TMEM11 Transmembrane protein 11, mitochondrial, Homo sapiens (entries 1 to 203 of 611)

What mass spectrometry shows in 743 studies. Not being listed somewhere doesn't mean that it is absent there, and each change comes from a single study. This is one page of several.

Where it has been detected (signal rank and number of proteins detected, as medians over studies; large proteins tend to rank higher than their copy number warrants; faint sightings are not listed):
MFM223 and MDA-MB-231 cells  no. 570 of 6900 (1 study)
type 2 skeletal muscle fibers  no. 360 of 1900 (1 study)
OV231 cells  no. 820 of 7200 (1 study)
D283 Med cells  no. 1000 of 9600 (1 study)
type 1 skeletal muscle fibers  no. 500 of 1900 (1 study)
2-cell embryo  no. 990 of 6100 (1 study)
iPSC-derived midbrain dopaminergic neurons  no. 1100 of 6800 (2 studies, 1000 to 1100)
left ventricle myocardium  no. 710 of 2700 (2 studies, 590 to 830)
temporal cortex  no. 950 of 4800 (2 studies, 700 to 1200)
transplanted colon organoids  no. 940 of 4700 (1 study)
blastocyst  no. 1100 of 5800 (1 study)
germinal vesicle oocytes  no. 1200 of 6000 (1 study)
interventricular septum  no. 1200 of 5400 (1 study)
neurons  no. 1200 of 5800 (1 study)
cultured adipocytes  no. 1200 of 6000 (1 study)
OVCAR-3 cells  no. 1400 of 7300 (3 studies, 1200 to 3000)
kidney tubules  no. 1100 of 5000 (1 study)
substantia nigra  no. 1100 of 5000 (2 studies, 770 to 1500)
pelvis bone marrow  no. 1200 of 5500 (1 study)
medulloblastoma tumor  no. 1500 of 8300 (1 study)
colon goblet cells  no. 1400 of 6800 (1 study)
skin tumor  no. 1300 of 6500 (1 study)
induced hepatocytes  no. 1300 of 5900 (1 study)
soleus muscle  no. 1200 of 4700 (2 studies, 590 to 1800)
sperm  no. 1300 of 5000 (5 studies, 940 to 3300)
cerebellum  no. 1100 of 3800 (3 studies, 1100 to 1600)
double-positive cells  no. 1400 of 5800 (1 study)
telencephalic organoids  no. 1400 of 5900 (1 study)
iPSC-derived dopaminergic neurons  no. 1700 of 8800 (1 study)
cerebral cortex  no. 1400 of 5500 (5 studies, 910 to 3900)
skeletal muscle fibers  no. 920 of 2400 (5 studies, 570 to 1600)
NCI-H660 cells  no. 1800 of 9500 (1 study)
vertebra bone marrow  no. 1400 of 5400 (1 study)
placental villi  no. 1100 of 3200 (1 study)
microglia  no. 1600 of 7200 (1 study)
skeletal muscle  no. 940 of 2400 (13 studies, middle half 820 to 1200)
dentate gyrus  no. 1400 of 4900 (1 study)
skin organoid epidermis  no. 1600 of 7100 (1 study)
prostate cancer cells  no. 2000 of 9600 (1 study)
IMR-90 cells  no. 1800 of 7500 (1 study)
heart left ventricle  no. 1500 of 5500 (3 studies, 1500 to 2200)
muscle-tendon tissue  no. 1100 of 3000 (1 study)
jejunal enterocytes  no. 1700 of 6200 (1 study)
colorectal adenoma  no. 1500 of 5200 (2 studies, 1400 to 1600)
subcutaneous adipose tissue  no. 1500 of 4800 (2 studies, 620 to 2300)
LGG275 astrocytoma cells  no. 1600 of 5300 (1 study)
perirhinal cortex  no. 1500 of 4900 (1 study)
HD-MB03 cells  no. 1400 of 4300 (2 studies, 1400 to 1500)
NCI-H23 cells  no. 1700 of 6100 (2 studies, 1300 to 2100)
lung adenocarcinoma cells  no. 1800 of 7100 (2 studies, 1400 to 2300)
cardiac endothelial cells  no. 2000 of 8400 (1 study)
fibroblasts  no. 1700 of 5700 (4 studies, 1600 to 3300)
leukemic stem/progenitor cells  no. 2000 of 7800 (1 study)
kidney endothelial cells  no. 2100 of 8500 (1 study)
NIH:OVCAR-3 cells  no. 1600 of 4900 (1 study)
KM12C cells  no. 1900 of 6800 (1 study)
lung  no. 2200 of 8800 (3 studies, 2000 to 3600)
pancreas  no. 1800 of 6200 (3 studies, 1700 to 2300)
SK-MEL-2 cells  no. 1900 of 6600 (1 study)
Flp-In 293 cells  no. 2000 of 7700 (1 study)
colon organoids  no. 2000 of 7500 (1 study)
KM12SM cells  no. 1900 of 6700 (1 study)
oocytes  no. 1000 of 1900 (1 study)
lung endothelial cells  no. 2200 of 8500 (1 study)
primary hepatocytes  no. 1700 of 5400 (2 studies, 1700 to 1800)
A549-ACE2 cells (Homo sapiens with Severe acute respiratory syndrome-related coronavirus)  no. 1800 of 5700 (1 study)
NCI-H292 cells  no. 1800 of 6000 (1 study)
temporal lobe  no. 1500 of 3800 (1 study)
peripheral blood AML blasts  no. 1800 of 5500 (1 study)
limbal epithelial stem cells  no. 1500 of 4100 (1 study)
frontal cortex  no. 1500 of 3900 (2 studies, 1200 to 1800)
endothelial colony forming cells  no. 2200 of 8300 (1 study)
cardiac microtissue  no. 1400 of 3300 (1 study)
H1299 cells  no. 2100 of 7500 (2 studies, 1900 to 2300)
OV81.2 cells  no. 2100 of 7200 (1 study)
intestinal organoid monolayers (Homo sapiens with microbial community)  no. 1900 of 6300 (1 study)
right ventricle myocardium  no. 1200 of 2600 (1 study)
AML blasts  no. 1900 of 5800 (2 studies, 1200 to 2500)
liver endothelial cells  no. 2300 of 8400 (1 study)
blood outgrowth endothelial cells  no. 2300 of 8300 (1 study)
thoracic aorta  no. 2100 of 6800 (1 study)
pancreatic neuroendocrine neoplasm  no. 2100 of 7000 (1 study)
A2780 cells  no. 2200 of 7300 (3 studies, 2100 to 3000)
brain endothelial cells  no. 2300 of 8500 (1 study)
skin fibroblasts  no. 1900 of 5700 (3 studies, 1500 to 3300)
epidermis  no. 1300 of 2400 (2 studies, 1200 to 1400)
brainstem  no. 1600 of 4000 (1 study)
prostate cancer organoids  no. 2200 of 7100 (1 study)
aortic endothelial cells  no. 2400 of 8600 (1 study)
pluripotent stem cells  no. 1900 of 5600 (1 study)
cardiac organoids  no. 1900 of 5200 (2 studies, 1500 to 2200)
placental villi (Homo sapiens with Zika virus)  no. 1500 of 3200 (1 study)
induced neurons  no. 2000 of 5900 (5 studies, 1000 to 2600)
OPM-2 cells  no. 2400 of 8100 (1 study)
medulloblastoma  no. 2300 of 7700 (2 studies, 1500 to 3100)
NUGC-4 cells  no. 1300 of 2300 (1 study)
H4 cells  no. 1900 of 5100 (1 study)
LNCaP cells  no. 2100 of 6400 (4 studies, 1700 to 2400)
exocrine pancreas  no. 2000 of 5800 (2 studies, 980 to 3100)
carotid atherosclerotic plaque  no. 1800 of 4400 (1 study)
MEG-01 cells  no. 2300 of 7300 (2 studies, 1800 to 2700)
MCF10A cells  no. 2300 of 7300 (4 studies, 1400 to 4100)
nasal mucosa  no. 1700 of 4000 (1 study)
HUVEC  no. 2500 of 8500 (3 studies, 2300 to 3700)
adipocytes  no. 1600 of 3700 (2 studies, 1300 to 2000)
QBI-293 cells  no. 2200 of 7000 (1 study)
occipital cortex  no. 1700 of 3800 (1 study)
VCaP cells  no. 2100 of 6300 (2 studies, 2000 to 2200)
LP-1 cells  no. 2500 of 8100 (1 study)
monocytes  no. 1500 of 2800 (1 study)
HSMM-C3 cells  no. 1800 of 4100 (1 study)
iPSC-derived endothelial cells  no. 2300 of 6700 (1 study)
SW480 cells  no. 2400 of 7400 (6 studies, 1300 to 4100)
differentiated neurons  no. 1600 of 3200 (1 study)
neural progenitor cells  no. 2400 of 7300 (3 studies, 1700 to 2400)
iPSC-derived microglia  no. 2300 of 6500 (3 studies, 1600 to 2400)
organotypic epidermis  no. 2300 of 6700 (1 study)
KURAMOCHI cells  no. 2000 of 5100 (1 study)
kidney cortex  no. 2200 of 6200 (1 study)
Hs 578T cells  no. 2200 of 5800 (1 study)
rectal cancer  no. 1800 of 4000 (1 study)
high-grade glioma  no. 1900 of 4600 (1 study)
myocardium  no. 1500 of 2800 (1 study)
HEK293 cells  no. 2400 of 6800 (34 studies, middle half 1700 to 2800)
parietal cortex  no. 1700 of 3700 (1 study)
bile duct  no. 2000 of 4600 (1 study)
iPSC-derived neurons  no. 2500 of 7500 (4 studies, 1200 to 3300)
ReN-derived astrocytes  no. 1400 of 2300 (1 study)
CA1 region of hippocampus  no. 2100 of 5300 (1 study)
intrahepatic cholangiocarcinoma cell lines  no. 1500 of 2700 (1 study)
heart  no. 1900 of 4300 (2 studies, 1300 to 2500)
KYSE-270 cells  no. 2700 of 8300 (1 study)
JHOC-5 cells  no. 2400 of 6900 (2 studies, 2000 to 2900)
mobilized peripheral blood CD34+ cells  no. 2700 of 8300 (1 study)
monocytes (Homo sapiens with Zika virus)  no. 1600 of 2800 (1 study)
brown adipocytes  no. 1600 of 3100 (1 study)
MKL-1 cells (Homo sapiens with Merkel cell polyomavirus)  no. 1900 of 3900 (1 study)
olfactory bulb  no. 1700 of 3300 (1 study)
induced pluripotent stem cells  no. 2600 of 7800 (13 studies, middle half 2000 to 3400)
CuFi-5 cells  no. 1800 of 3700 (1 study)
SaOS-2 cells  no. 2200 of 5400 (2 studies, 1600 to 2800)
liver metastasis  no. 2500 of 7000 (1 study)
occipital artery  no. 2000 of 4200 (1 study)
HL-60 cells  no. 2300 of 5500 (2 studies, 2000 to 2600)
pericytes  no. 2500 of 6500 (1 study)
left ventricle  no. 2200 of 5000 (5 studies, 1200 to 3600)
kidney  no. 2000 of 4200 (2 studies, 1600 to 2400)
CD8+ CAR-T cells  no. 2500 of 6400 (1 study)
astrocytes (Homo sapiens with Human immunodeficiency virus 1 with Severe acute respiratory syndrome coronavirus 2)  no. 2300 of 5600 (1 study)
iPSC-derived cardioids  no. 2100 of 4600 (1 study)
pancreatic β-like cell spheroids  no. 1500 of 2400 (1 study)
lentoid bodies  no. 2900 of 8700 (1 study)
A431 cells  no. 2800 of 7900 (3 studies, 1000 to 5500)
HFF-1 cells  no. 2300 of 5400 (3 studies, 1300 to 3000)
monocyte-derived macrophages  no. 2400 of 5700 (7 studies, 1100 to 3500)
jejunal enteroids  no. 2600 of 6700 (1 study)
PEO1 cells  no. 2500 of 6300 (1 study)
iPSC-derived cardiomyocytes  no. 2500 of 6300 (4 studies, 1400 to 3300)
cervical squamous cell carcinoma cells  no. 2500 of 6300 (1 study)
liver spheroids  no. 2500 of 5900 (1 study)
proximal tubular epithelial cells  no. 2500 of 6400 (1 study)
SK-N-BE(2)-C cells  no. 2200 of 4700 (1 study)
astrocytes (Homo sapiens with Severe acute respiratory syndrome coronavirus 2)  no. 2400 of 5600 (1 study)
liver  no. 2300 of 5000 (12 studies, middle half 2100 to 2800)
intermediate monocytes  no. 2100 of 4100 (1 study)
EBC-1 cells  no. 2700 of 7100 (1 study)
CD4+ CAR-T cells  no. 2300 of 5100 (1 study)
A549 cells (Homo sapiens with Influenza A virus)  no. 3000 of 8600 (3 studies, 2200 to 4400)
iPSC-derived midbrain progenitor cells  no. 2600 of 6700 (1 study)
right atrial appendage  no. 2000 of 3900 (1 study)
MIA PaCa-2 cells  no. 2500 of 6100 (5 studies, 2200 to 3900)
hippocampal graft (Homo sapiens with Mus musculus)  no. 2800 of 7600 (1 study)
hepatocyte spheroids  no. 2000 of 3700 (1 study)
brain  no. 2300 of 4900 (4 studies, 620 to 3900)
iPSC-derived macrophages  no. 2400 of 5300 (3 studies, 1800 to 3200)
thyroid  no. 1500 of 2200 (1 study)
jejunal mucosa  no. 2600 of 6400 (1 study)
H4 neuroglioma cells  no. 1900 of 3500 (1 study)
hippocampus  no. 2300 of 4700 (2 studies, 2000 to 2500)
LM3 cells  no. 2400 of 5300 (1 study)
coronary artery endothelial cells  no. 2300 of 4800 (2 studies, 2000 to 2600)
chronic lymphocytic leukemia cells  no. 1900 of 3400 (2 studies, 1900 to 2000)
bone marrow mesenchymal stromal cells  no. 2300 of 4800 (2 studies, 1500 to 3100)
myospheres  no. 1600 of 2500 (1 study)
astrocytes  no. 2300 of 4800 (2 studies, 2200 to 2400)
A549 cells  no. 2700 of 6700 (22 studies, middle half 2200 to 3400)
neutrophils  no. 2400 of 5000 (1 study)
entorhinal cortex  no. 2300 of 4800 (1 study)
differentiated neural progenitor cells  no. 2600 of 5900 (1 study)
colon  no. 2200 of 4400 (3 studies, 1200 to 2700)
DAOY cells  no. 2800 of 7000 (1 study)
SK-N-BE(2) cells  no. 2700 of 6600 (2 studies, 2300 to 3200)
PeTa cells  no. 2000 of 3700 (1 study)
temporal artery  no. 2200 of 4200 (1 study)
H441 cells  no. 3000 of 7700 (2 studies, 2700 to 3200)
WaGa cells (Homo sapiens with Merkel cell polyomavirus)  no. 2200 of 4200 (1 study)
22Rv1 cells  no. 2600 of 6000 (5 studies, 2100 to 2800)
N/TERT-1 keratinocytes  no. 2800 of 6900 (1 study)
hepatocyte-like cells  no. 2000 of 3300 (1 study)
HEK293T cells  no. 2700 of 6300 (21 studies, middle half 2500 to 3300)
peripheral blood leukemia cells  no. 2600 of 5600 (3 studies, 1900 to 2900)
glioblastoma primary cells  no. 1900 of 3200 (1 study)
fibroblasts (Homo sapiens with Human betaherpesvirus 5)  no. 2800 of 6900 (1 study)